PP_3127 (Exopolysaccharide transport protein, putative) in Pseudomonas putida

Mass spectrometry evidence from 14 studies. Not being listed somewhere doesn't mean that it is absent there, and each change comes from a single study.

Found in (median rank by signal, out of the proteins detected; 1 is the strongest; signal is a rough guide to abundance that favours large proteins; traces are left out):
  cultured cells	no. 860 of 2000 (13 studies, middle half 680 to 1100)

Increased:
  engineered Pseudomonas putida KT2440 strain 2162 cells | fleQ deletion vs parent strain | 2.3x (n=4)
  cells of engineered Pseudomonas putida KT2440 strains | evolved strain LSM1 vs parental strain JE3692, both in high sugar mixture medium | 4.5x (n=4)
  Pseudomonas putida KT2440 wild-type cells carrying plasmid pTE518 | 0.5 g/L isoprenol vs glucose | 2.9x (n=2)
  Pseudomonas putida KT2440 wild-type cells carrying plasmid pTE518 | 1 g/L isoprenol vs glucose | 2.9x (n=2)
  Pseudomonas putida KT2440 wild-type cells carrying plasmid pTE518 | 2 g/L isoprenol vs glucose | 3.3x (n=2)
  Pseudomonas putida KT2440 engineered strain 2595 | 24 h vs 8 h in deepwell plates | 1.8x (n=3)
  Pseudomonas putida KT2440 engineered strain 2595 | 24 h vs 8 h in tubes | 1.6x (n=3)

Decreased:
  engineered Pseudomonas putida KT2440 strain 2162 cells | gacA deletion vs parent strain | 2.3x (n=4)
  engineered Pseudomonas putida KT2440 strain grown in M9 minimal medium | L-malate added to D-alanine vs D-alanine alone | 4.7x (n=3)
  Pseudomonas putida KT2440 strain HGL0500 cultured in M9 glucose medium | isoprenol vs no isoprenol | 2.6x (n=3)
  Pseudomonas putida KT2440 CRISPRi strains engineered for isoprenol production | CRISPRi PP_0368+PP_0812+PP_4189 vs control strain | 1.8x (n=3)
  genome-reduced Pseudomonas putida KT2440 SEM1.4 cells grown on acetate minimal medium | acetate-evolved clone vs parental strain, both grown in 100 mM acetate | quantified only in Parental (n=4)